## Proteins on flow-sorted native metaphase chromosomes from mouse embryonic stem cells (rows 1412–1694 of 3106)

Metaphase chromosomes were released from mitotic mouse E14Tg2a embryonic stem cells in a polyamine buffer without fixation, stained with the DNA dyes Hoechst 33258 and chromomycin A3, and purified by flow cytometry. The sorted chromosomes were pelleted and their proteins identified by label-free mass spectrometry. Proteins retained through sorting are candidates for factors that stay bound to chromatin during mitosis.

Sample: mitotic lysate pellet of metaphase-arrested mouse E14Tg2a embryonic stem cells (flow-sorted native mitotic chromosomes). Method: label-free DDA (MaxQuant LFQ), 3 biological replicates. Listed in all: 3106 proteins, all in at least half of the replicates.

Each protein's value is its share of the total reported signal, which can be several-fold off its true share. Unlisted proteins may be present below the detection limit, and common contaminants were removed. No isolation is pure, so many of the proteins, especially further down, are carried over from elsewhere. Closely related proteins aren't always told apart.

Tubulin alpha-1C chain (Tuba1c) [P68373] [27 ppm]
Deoxynucleoside triphosphate triphosphohydrolase SAMHD1 (Samhd1) [Q60710] [27 ppm]
Nischarin (Nisch) [Q80TM9] [27 ppm]
Serine protease FAM111A (Fam111a) [Q9D2L9] [26 ppm]
Dual specificity protein kinase CLK3 (Clk3) [O35492] [26 ppm]
Eukaryotic peptide chain release factor GTP-binding subunit ERF3A (Gspt1) [Q8R050] [26 ppm]
DNA-directed RNA polymerases I and III subunit RPAC2 (Polr1d) [P97304] [26 ppm]
Splicing regulator ARVCF (Arvcf) [P98203] [26 ppm]
ATP synthase peripheral stalk subunit d, mitochondrial (Atp5pd) [Q9DCX2] [26 ppm]
Large ribosomal subunit protein uL11m (Mrpl11) [Q9CQF0] [26 ppm]
Protein CMSS1 (Cmss1) [Q9CZT6] [26 ppm]
U1 small nuclear ribonucleoprotein A (Snrpa) [Q62189] [26 ppm]
Aurora kinase A (Aurka) [P97477] [26 ppm]
Soluble lamin-associated protein of 75 kDa (Fam169a) [Q5XG69] [26 ppm]
TNF receptor-associated factor 4 (Traf4) [Q61382] [26 ppm]
Heterogeneous nuclear ribonucleoprotein D-like (Hnrnpdl) [Q9Z130] [26 ppm]
Dual E2 ubiquitin-conjugating enzyme/E3 ubiquitin-protein ligase BIRC6 (Birc6) [O88738] [26 ppm]
Small nuclear ribonucleoprotein F (Snrpf) [P62307] [26 ppm]
Calmodulin-regulated spectrin-associated protein 1 (Camsap1) [A2AHC3] [26 ppm]
Basigin (Bsg) [P18572] [26 ppm]
Aspartate aminotransferase, mitochondrial (Got2) [P05202] [26 ppm]
NF-kappa-B-repressing factor (Nkrf) [Q8BY02] [26 ppm]
Mitotic checkpoint protein BUB3 (Bub3) [Q9WVA3] [26 ppm]
Protein NipSnap homolog 1 (Nipsnap1) [O55125] [26 ppm]
tRNA (guanine(6)-N(2))-methyltransferase THUMP3 (Thumpd3) [P97770] [26 ppm]
Large ribosomal subunit protein uL16m (Mrpl16) [Q99N93] [26 ppm]
BEN domain-containing protein 3 (Bend3) [Q6PAL0] [26 ppm]
Protein max (Max) [P28574] [26 ppm]
Glycylpeptide N-tetradecanoyltransferase 1 (Nmt1) [O70310] [26 ppm]
Nuclear pore glycoprotein p62 (Nup62) [Q63850] [25 ppm]
Histone-lysine N-methyltransferase 2B (Kmt2b) [O08550] [25 ppm]
WD repeat-containing protein 55 (Wdr55) [Q9CX97] [25 ppm]
Annexin A7 (Anxa7) [Q07076] [25 ppm]
Adenomatous polyposis coli protein (Apc) [Q61315] [25 ppm]
Protein arginine N-methyltransferase 7 (Prmt7) [Q922X9] [25 ppm]
Metaxin-2 (Mtx2) [O88441] [25 ppm]
AT-rich interactive domain-containing protein 3B (Arid3b) [Q9Z1N7] [25 ppm]
Ribose-phosphate pyrophosphokinase 1 (Prps1) [Q9D7G0] [25 ppm]
E3 ubiquitin-protein ligase ZNF598 (Znf598) [Q80YR4] [25 ppm]
Endoplasmic reticulum transmembrane helix translocase (Atp13a1) [Q9EPE9] [25 ppm]
Helicase-like transcription factor (Hltf) [Q6PCN7] [25 ppm]
RNA polymerase II-associated factor 1 homolog (Paf1) [Q8K2T8] [25 ppm]
Nucleoplasmin-3 (Npm3) [Q9CPP0] [25 ppm]
Zinc finger MYM-type protein 3 (Zmym3) [Q9JLM4] [25 ppm]
Heat shock protein 105 kDa (Hsph1) [Q61699] [25 ppm]
Paraspeckle component 1 (Pspc1) [Q8R326] [25 ppm]
Zinc finger protein 568 (Znf568) [E9PYI1] [25 ppm]
Cullin-5 (Cul5) [Q9D5V5] [25 ppm]
Thymocyte nuclear protein 1 (Thyn1) [Q91YJ3] [25 ppm]
Sterol O-acyltransferase 1 (Soat1) [Q61263] [25 ppm]
Ensconsin (Map7) [O88735] [25 ppm]
Dolichyl-diphosphooligosaccharide--protein glycosyltransferase subunit STT3A (Stt3a) [P46978] [25 ppm]
Aspartyl/asparaginyl beta-hydroxylase (Asph) [Q8BSY0] [25 ppm]
Transcription elongation factor SPT6 (Supt6h) [Q62383] [25 ppm]
DNA dC->dU-editing enzyme APOBEC-3 (Apobec3) [Q99J72] [25 ppm]
Centrosomal protein CCDC61 (Ccdc61) [Q3UJV1] [24 ppm]
Ribosome quality control complex subunit TCF25 (Tcf25) [Q8R3L2] [24 ppm]
Mortality factor 4-like protein 1 (Morf4l1) [P60762] [24 ppm]
Ran-specific GTPase-activating protein (Ranbp1) [P34022] [24 ppm]
Mitochondrial import inner membrane translocase subunit TIM16 (Pam16) [Q9CQV1] [24 ppm]
GRB10-interacting GYF protein 1 (Gigyf1) [Q99MR1] [24 ppm]
Microfibrillar-associated protein 1B (Mfap1b/Mfap1a) [C0HKD9] [24 ppm]
DNA polymerase epsilon catalytic subunit A (Pole) [Q9WVF7] [24 ppm]
Probable ATP-dependent RNA helicase DDX28 (Ddx28) [Q9CWT6] [24 ppm]
Probable ATP-dependent RNA helicase DDX41 (Ddx41) [Q91VN6] [24 ppm]
26S proteasome non-ATPase regulatory subunit 14 (Psmd14) [O35593] [24 ppm]
26S proteasome non-ATPase regulatory subunit 13 (Psmd13) [Q9WVJ2] [24 ppm]
AP-1 complex subunit beta-1 (Ap1b1) [O35643] [24 ppm]
Large ribosomal subunit protein mL54 (Mrpl54) [Q9CPW3] [24 ppm]
Calmodulin-regulated spectrin-associated protein 3 (Camsap3) [Q80VC9] [24 ppm]
Sperm-associated antigen 5 (Spag5) [Q7TME2] [24 ppm]
Nuclear pore complex protein Nup50 (Nup50) [Q9JIH2] [24 ppm]
M-phase phosphoprotein 6 (Mphosph6) [Q9D1Q1] [24 ppm]
Annexin A6 (Anxa6) [P14824] [24 ppm]
Acyl-coenzyme A thioesterase 9, mitochondrial (Acot9/Acot10) [Q9R0X4] [24 ppm]
DnaJ homolog subfamily B member 11 (Dnajb11) [Q99KV1] [24 ppm]
Chromatin target of PRMT1 protein (Chtop) [Q9CY57] [24 ppm]
Ras-related protein Rab-14 (Rab14) [Q91V41] [23 ppm]
Protein misato homolog 1 (Msto1) [Q2YDW2] [23 ppm]
Sequestosome-1 (Sqstm1) [Q64337] [23 ppm]
Segment polarity protein dishevelled homolog DVL-2 (Dvl2) [Q60838] [23 ppm]
Protein diaphanous homolog 1 (Diaph1) [O08808] [23 ppm]
Signal recognition particle receptor subunit beta (Srprb) [P47758] [23 ppm]
Charged multivesicular body protein 4b (Chmp4b) [Q9D8B3] [23 ppm]
Nuclear pore complex protein Nup214 (Nup214) [Q80U93] [23 ppm]
Exosome complex component MTR3 (Exosc6) [Q8BTW3] [23 ppm]
ATP-dependent RNA helicase DHX8 (Dhx8) [A2A4P0] [23 ppm]
Eukaryotic translation initiation factor 4E (Eif4e) [P63073] [23 ppm]
Rho guanine nucleotide exchange factor 2 (Arhgef2) [Q60875] [23 ppm]
LLGL scribble cell polarity complex component 2 (Llgl2) [Q3TJ91] [23 ppm]
Twinfilin-1 (Twf1) [Q91YR1] [23 ppm]
Exosome complex exonuclease RRP44 (Dis3) [Q9CSH3] [23 ppm]
ATP-dependent 6-phosphofructokinase, muscle type (Pfkm) [P47857] [23 ppm]
THO complex subunit 2 (Thoc2) [B1AZI6] [23 ppm]
Mitochondrial carrier homolog 2 (Mtch2) [Q791V5] [23 ppm]
Beta-2-syntrophin (Sntb2) [Q61235] [23 ppm]
Translocon-associated protein subunit delta (Ssr4) [Q62186] [23 ppm]
U1 small nuclear ribonucleoprotein C (Snrpc) [Q62241] [22 ppm]
Folate receptor alpha (Folr1) [P35846] [22 ppm]
Hsc70-interacting protein (St13) [Q99L47] [22 ppm]
Proteasome adapter and scaffold protein ECM29 (Ecpas) [Q6PDI5] [22 ppm]
Serine/threonine-protein kinase MRCK beta (Cdc42bpb) [Q7TT50] [22 ppm]
Outer mitochondrial transmembrane helix translocase (Atad1) [Q9D5T0] [22 ppm]
Mitotic checkpoint serine/threonine-protein kinase BUB1 (Bub1) [O08901] [22 ppm]
Dolichyl-diphosphooligosaccharide--protein glycosyltransferase subunit STT3B (Stt3b) [Q3TDQ1] [22 ppm]
Septin-2 (Septin2) [P42208] [22 ppm]
Tensin-3 (Tns3) [Q5SSZ5] [22 ppm]
Small ribosomal subunit protein mS29 (Dap3) [Q9ER88] [22 ppm]
Histone H1.0 (H1-0) [P10922] [22 ppm]
Activating signal cointegrator 1 complex subunit 3 (Ascc3) [E9PZJ8] [22 ppm]
Elongator complex protein 2 (Elp2) [Q91WG4] [22 ppm]
Ubiquitin-conjugating enzyme E2 D3 (Ube2d3/Ube2d2) [P61079] [22 ppm]
Protein SSXT (Ss18) [Q62280] [22 ppm]
Proteasome subunit alpha type-3 (Psma3) [O70435] [22 ppm]
NADH dehydrogenase [ubiquinone] 1 beta subcomplex subunit 10 (Ndufb10) [Q9DCS9] [22 ppm]
Sororin (Cdca5) [Q9CPY3] [22 ppm]
Rho GTPase-activating protein 21 (Arhgap21) [Q6DFV3] [22 ppm]
Zinc finger protein 143 (Znf143) [O70230] [22 ppm]
Extended synaptotagmin-1 (Esyt1) [Q3U7R1] [22 ppm]
Phosphatidylserine decarboxylase proenzyme, mitochondrial (Pisd) [Q8BSF4] [22 ppm]
Centromere protein H (Cenph) [Q9QYM8] [22 ppm]
DNA-directed RNA polymerases I, II, and III subunit RPABC3 (Polr2h) [Q923G2] [22 ppm]
SR-related and CTD-associated factor 8 (Scaf8) [Q6DID3] [22 ppm]
Dihydrolipoyllysine-residue acetyltransferase component of pyruvate dehydrogenase complex, mitochondrial (Dlat) [Q8BMF4] [22 ppm]
NADH-cytochrome b5 reductase 3 (Cyb5r3) [Q9DCN2] [22 ppm]
Protein capicua homolog (Cic) [Q924A2] [22 ppm]
Abasic site processing protein HMCES (Hmces) [Q8R1M0] [22 ppm]
Krueppel-like factor 5 (Klf5) [Q9Z0Z7] [22 ppm]
Ras-related protein Rab-8A (Rab8a) [P55258] [21 ppm]
Cytoskeleton-associated protein 2-like (Ckap2l) [Q7TS74] [21 ppm]
Ribonuclease P protein subunit p38 (Rpp38) [Q80UU2] [21 ppm]
AP-2 complex subunit alpha-1 (Ap2a1) [P17426] [21 ppm]
Acylglycerol kinase, mitochondrial (Agk) [Q9ESW4] [21 ppm]
Solute carrier family 2, facilitated glucose transporter member 1 (Slc2a1) [P17809] [21 ppm]
AP-2 complex subunit mu (Ap2m1) [P84091] [21 ppm]
Peptidyl-prolyl cis-trans isomerase E (Ppie) [Q9QZH3] [21 ppm]
COP9 signalosome complex subunit 2 (Cops2) [P61202] [21 ppm]
Kinesin-like protein KIFC3 (Kifc3) [O35231] [21 ppm]
LIM and SH3 domain protein 1 (Lasp1) [Q61792] [21 ppm]
DNA-directed RNA polymerases I, II, and III subunit RPABC1 (Polr2e) [Q80UW8] [21 ppm]
Flotillin-2 (Flot2) [Q60634] [21 ppm]
pre-mRNA 3' end processing protein WDR33 (Wdr33) [Q8K4P0] [21 ppm]
E3 ubiquitin-protein ligase HUWE1 (Huwe1) [Q7TMY8] [21 ppm]
Histone lysine demethylase PHF8 (Phf8) [Q80TJ7] [21 ppm]
G patch domain-containing protein 8 (Gpatch8) [A2A6A1] [21 ppm]
Dynamin-2 (Dnm2) [P39054] [21 ppm]
FAST kinase domain-containing protein 4 (Tbrg4) [Q91YM4] [21 ppm]
Signal recognition particle subunit SRP54 (Srp54) [P14576] [21 ppm]
Translation initiation factor eIF2 assembly protein (Cdc123) [Q8CII2] [21 ppm]
Centromere protein I (Cenpi) [Q8K1K4] [21 ppm]
Isocitrate dehydrogenase [NAD] subunit gamma 1, mitochondrial (Idh3g) [P70404] [21 ppm]
10 kDa heat shock protein, mitochondrial (Hspe1) [Q64433] [21 ppm]
Inorganic pyrophosphatase (Ppa1) [Q9D819] [21 ppm]
Atlastin-2 (Atl2) [Q6PA06] [21 ppm]
SUMO-conjugating enzyme UBC9 (Ube2i) [P63280] [21 ppm]
Ubiquitin carboxyl-terminal hydrolase 54 (Usp54) [Q8BL06] [21 ppm]
U5 small nuclear ribonucleoprotein 40 kDa protein (Snrnp40) [Q6PE01] [21 ppm]
WW domain-binding protein 11 (Wbp11) [Q923D5] [21 ppm]
E3 ubiquitin-protein ligase makorin-1 (Mkrn1) [Q9QXP6] [21 ppm]
Large neutral amino acids transporter small subunit 1 (Slc7a5) [Q9Z127] [21 ppm]
Cation-independent mannose-6-phosphate receptor (Igf2r) [Q07113] [21 ppm]
Bromodomain-containing protein 8 (Brd8) [Q8R3B7] [21 ppm]
DNA-directed RNA polymerase III subunit RPC2 (Polr3b) [P59470] [21 ppm]
Ubiquitin carboxyl-terminal hydrolase 48 (Usp48) [Q3V0C5] [20 ppm]
Cyclin-dependent kinase 9 (Cdk9) [Q99J95] [20 ppm]
HAUS augmin-like complex subunit 7 (Haus7) [Q8BKT8] [20 ppm]
Ras-related protein R-Ras2 (Rras2) [P62071] [20 ppm]
Heme oxygenase 1 (Hmox1) [P14901] [20 ppm]
Peptidyl-prolyl cis-trans isomerase FKBP9 (Fkbp9) [Q9Z247] [20 ppm]
Mitochondrial import receptor subunit TOM70 (Tomm70) [Q9CZW5] [20 ppm]
Thioredoxin (Txn) [P10639] [20 ppm]
Mitochondrial Rho GTPase 1 (Rhot1) [Q8BG51] [20 ppm]
Transportin-3 (Tnpo3) [Q6P2B1] [20 ppm]
Eukaryotic translation initiation factor 4B (Eif4b) [Q8BGD9] [20 ppm]
Transcription elongation factor A protein 3 (Tcea3) [P23881] [20 ppm]
Adenylate kinase 2, mitochondrial (Ak2) [Q9WTP6] [20 ppm]
Small ribosomal subunit protein uS7m (Mrps7) [Q80X85] [20 ppm]
2-oxoglutarate dehydrogenase complex component E1 (Ogdh) [Q60597] [20 ppm]
Methyl-CpG-binding domain protein 1 (Mbd1) [Q9Z2E2] [20 ppm]
MAP7 domain-containing protein 3 (Map7d3) [A2AEY4] [20 ppm]
Protein MTSS 1 (Mtss1) [Q8R1S4] [20 ppm]
Arginine/serine-rich protein PNISR (Pnisr) [A2AJT4] [20 ppm]
Activator of basal transcription 1 (Abt1) [Q9QYL7] [20 ppm]
Ubiquitin thioesterase OTUB1 (Otub1) [Q7TQI3] [20 ppm]
GON-4-like protein (Gon4l) [Q9DB00] [20 ppm]
Forkhead box protein K2 (Foxk2) [Q3UCQ1] [20 ppm]
Keratin, type I cytoskeletal 19 (Krt19) [P19001] [20 ppm]
Golgi-associated plant pathogenesis-related protein 1 (Glipr2) [Q9CYL5] [20 ppm]
BOS complex subunit NOMO1 (Nomo1) [Q6GQT9] [20 ppm]
Peroxiredoxin-4 (Prdx4) [O08807] [20 ppm]
Parafibromin (Cdc73) [Q8JZM7] [20 ppm]
Retinoblastoma-binding protein 5 (Rbbp5) [Q8BX09] [20 ppm]
Serine/threonine-protein phosphatase 2A 65 kDa regulatory subunit A beta isoform (Ppp2r1b) [Q7TNP2] [20 ppm]
Cytochrome c oxidase subunit 4 isoform 1, mitochondrial (Cox4i1) [P19783] [20 ppm]
Telomerase-binding protein EST1A (Smg6) [P61406] [20 ppm]
Serine/threonine-protein kinase PAK 4 (Pak4) [Q8BTW9] [20 ppm]
Rho GTPase-activating protein 1 (Arhgap1) [Q5FWK3] [19 ppm]
Disks large homolog 5 (Dlg5) [E9Q9R9] [19 ppm]
Adenine phosphoribosyltransferase (Aprt) [P08030] [19 ppm]
Large ribosomal subunit protein uL15m (Mrpl15) [Q9CPR5] [19 ppm]
Transcription termination factor 1a, mitochondrial (Mterf1a/Mterf1b) [Q8CHZ9] [19 ppm]
Signal-induced proliferation-associated 1-like protein 3 (Sipa1l3) [G3X9J0] [19 ppm]
Germinal-center associated nuclear protein (Mcm3ap) [Q9WUU9] [19 ppm]
Transgelin-2 (Tagln2) [Q9WVA4] [19 ppm]
Zinc finger CCHC domain-containing protein 9 (Zcchc9) [Q8R1J3] [19 ppm]
Mitochondrial import receptor subunit TOM22 homolog (Tomm22) [Q9CPQ3] [19 ppm]
Nostrin (Nostrin) [Q6WKZ7] [19 ppm]
A-kinase anchor protein 8-like (Akap8l) [Q9R0L7] [19 ppm]
Hexokinase HKDC1 (Hkdc1) [Q91W97] [19 ppm]
Small ribosomal subunit protein mS39 (Ptcd3) [Q14C51] [19 ppm]
Ribonuclease P protein subunit p29 (Pop4) [Q9CR08] [19 ppm]
Zinc finger C3HC-type protein 1 (Zc3hc1) [Q80YV2] [19 ppm]
ADP-ribosylation factor 4 (Arf4) [P61750] [19 ppm]
Protein FAM76B (Fam76b) [Q80XP8] [19 ppm]
RNA-binding protein 26 (Rbm26) [Q6NZN0] [19 ppm]
Paralemmin-3 (Palm3) [A2TJV2] [19 ppm]
Upstream-binding protein 1 (Ubp1) [Q811S7] [19 ppm]
Signal-induced proliferation-associated 1-like protein 2 (Sipa1l2) [Q80TE4] [19 ppm]
V-type proton ATPase subunit H (Atp6v1h) [Q8BVE3] [19 ppm]
Nascent polypeptide-associated complex subunit alpha, muscle-specific form (Naca) [P70670] [19 ppm]
Centrosomal protein of 152 kDa (Cep152) [A2AUM9] [19 ppm]
Transmembrane emp24 domain-containing protein 10 (Tmed10) [Q9D1D4] [19 ppm]
Synaptobrevin homolog YKT6 (Ykt6) [Q9CQW1] [19 ppm]
Cytoplasmic dynein 1 intermediate chain 2 (Dync1i2) [O88487] [18 ppm]
Ferritin heavy chain (Fth1) [P09528] [18 ppm]
Guanine nucleotide-binding protein-like 1 (Gnl1) [P36916] [18 ppm]
Ras-related protein Rab-35 (Rab35) [Q6PHN9] [18 ppm]
Dehydrogenase/reductase SDR family member 7B (Dhrs7b) [Q99J47] [18 ppm]
SWI/SNF-related matrix-associated actin-dependent regulator of chromatin subfamily E member 1-related (Hmg20b) [Q9Z104] [18 ppm]
Peroxisomal multifunctional enzyme type 2 (Hsd17b4) [P51660] [18 ppm]
H/ACA ribonucleoprotein complex subunit 3 (Nop10) [Q9CQS2] [18 ppm]
Gamma-tubulin complex component 4 (Tubgcp4) [Q9D4F8] [18 ppm]
Hsp90 co-chaperone Cdc37 (Cdc37) [Q61081] [18 ppm]
CCN family member 2 (Ccn2) [P29268] [18 ppm]
Lysine-specific demethylase 3A (Kdm3a) [Q6PCM1] [18 ppm]
Polyadenylate-binding protein 2 (Pabpn1) [Q8CCS6] [18 ppm]
Bone marrow stromal antigen 2 (Bst2) [Q8R2Q8] [18 ppm]
NADH dehydrogenase [ubiquinone] 1 alpha subcomplex subunit 10, mitochondrial (Ndufa10) [Q99LC3] [18 ppm]
NADH dehydrogenase [ubiquinone] iron-sulfur protein 3, mitochondrial (Ndufs3) [Q9DCT2] [18 ppm]
Nucleosome assembly protein 1-like 4 (Nap1l4) [Q78ZA7] [18 ppm]
Lysozyme C-1 (Lyz1/Lyz2) [P17897] [18 ppm, detected in 2 of 3]
DNA topoisomerase 2-binding protein 1 (Topbp1) [Q6ZQF0] [18 ppm]
Dedicator of cytokinesis protein 7 (Dock7) [Q8R1A4] [18 ppm]
Ribosome maturation protein SBDS (Sbds) [P70122] [18 ppm, detected in 2 of 3]
Presequence protease, mitochondrial (Pitrm1) [Q8K411] [18 ppm]
Thioredoxin-related transmembrane protein 2 (Tmx2) [Q9D710] [18 ppm]
Homeobox protein NANOG (Nanog) [Q80Z64] [18 ppm]
Exosome complex exonuclease RRP42 (Exosc7) [Q9D0M0] [18 ppm]
Nuclear receptor subfamily 0 group B member 1 (Nr0b1) [Q61066] [18 ppm]
Nucleoporin NUP188 (Nup188) [Q6ZQH8] [18 ppm]
Cathepsin B (Ctsb) [P10605] [18 ppm]
E3 ubiquitin-protein ligase listerin (Ltn1) [Q6A009] [18 ppm]
Cleavage and polyadenylation specificity factor subunit 5 (Nudt21) [Q9CQF3] [18 ppm]
Zinc finger CCCH domain-containing protein 13 (Zc3h13) [E9Q784] [18 ppm]
Serine/threonine-protein phosphatase 2A 56 kDa regulatory subunit gamma isoform (Ppp2r5c) [Q60996] [18 ppm]
Protein BANP (Banp) [Q8VBU8] [18 ppm]
RNA 3'-terminal phosphate cyclase (RtcA) [Q9D7H3] [18 ppm]
Elongation factor G, mitochondrial (Gfm1) [Q8K0D5] [18 ppm]
Myosin light chain 3 (Myl3) [P09542] [18 ppm, detected in 2 of 3]
Melanoma-associated antigen D1 (Maged1) [Q9QYH6] [17 ppm]
RNA exonuclease 4 (Rexo4) [Q6PAQ4] [17 ppm]
Casein kinase II subunit alpha' (Csnk2a2) [O54833] [17 ppm]
Sorting nexin-2 (Snx2) [Q9CWK8] [17 ppm]
Ubiquitin-protein ligase E3C (Ube3c) [Q80U95] [17 ppm]
Ezrin (Ezr) [P26040] [17 ppm]
Armadillo repeat-containing protein 10 (Armc10) [Q9D0L7] [17 ppm]
Terminal nucleotidyltransferase 4B (Tent4b) [Q68ED3] [17 ppm]
Transmembrane emp24 domain-containing protein 2 (Tmed2) [Q9R0Q3] [17 ppm]
Rho GDP-dissociation inhibitor 1 (Arhgdia) [Q99PT1] [17 ppm]
Arginase-1 (Arg1) [Q61176] [17 ppm]
Vinculin (Vcl) [Q64727] [17 ppm]
Protein Niban 2 (Niban2) [Q8R1F1] [17 ppm]
AP-3 complex subunit beta-1 (Ap3b1) [Q9Z1T1] [17 ppm]
RNA-binding protein with multiple splicing 2 (Rbpms2) [Q8VC52] [17 ppm]
ATP synthase F(0) complex subunit 8 (Mtatp8) [P03930] [17 ppm]
Large ribosomal subunit protein mL46 (Mrpl46) [Q9EQI8] [17 ppm]
Box C/D snoRNA protein 1 (Znhit6) [Q3UFB2] [17 ppm]
CCR4-NOT transcription complex subunit 3 (Cnot3) [Q8K0V4] [17 ppm]
V-type proton ATPase subunit B, brain isoform (Atp6v1b2) [P62814] [17 ppm]
Coiled-coil and C2 domain-containing protein 1B (Cc2d1b) [Q8BRN9] [17 ppm]
Nuclear RNA export factor 1 (Nxf1) [Q99JX7] [17 ppm]
Nonsense-mediated mRNA decay factor SMG7 (Smg7) [Q5RJH6] [17 ppm]
Vacuolar protein sorting-associated protein 35 (Vps35) [Q9EQH3] [17 ppm]